PCYOX1 (Prenylcys_lyase domain-containing protein), Gallus gallus

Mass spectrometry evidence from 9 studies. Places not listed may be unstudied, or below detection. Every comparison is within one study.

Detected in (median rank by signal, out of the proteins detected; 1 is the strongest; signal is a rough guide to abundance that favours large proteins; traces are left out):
liver [no. 1400 of 5300 (1 study)]
breast muscle [no. 840 of 1300 (1 study)]
bursa of Fabricius (Gallus gallus with Reticuloendotheliosis virus) [no. 2000 of 5600 (1 study)]
chondrogenic micromass culture [no. 2700 of 5900 (1 study)]
brain [no. 2800 of 6300 (1 study)]
midbrain [no. 3100 of 5800 (1 study)]

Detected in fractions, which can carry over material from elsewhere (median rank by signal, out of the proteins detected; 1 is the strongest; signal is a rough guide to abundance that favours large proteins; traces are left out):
egg yolk, extracellular vesicles [no. 72 of 490 (1 study)]
pectoralis major muscle, sarcoplasmic reticulum [no. 280 of 1700 (1 study)]

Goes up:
chondrogenic micromass cultures from chicken embryonic limb bud chondroprogenitor cells; day 15 vs day 1 of chondrogenic culture: 1.6× (n=3)
chondrogenic micromass cultures from chicken embryonic limb bud chondroprogenitor cells; day 6 vs day 1 of chondrogenic culture: 1.9× (n=3)

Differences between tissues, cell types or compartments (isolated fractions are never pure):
Gallus gallus embryo cells; migrasomes (collagen) vs cell body: 4.5× higher (n=3)
Gallus gallus embryo cells; migrasomes (trypsin) vs cell body: 3.5× higher (n=2)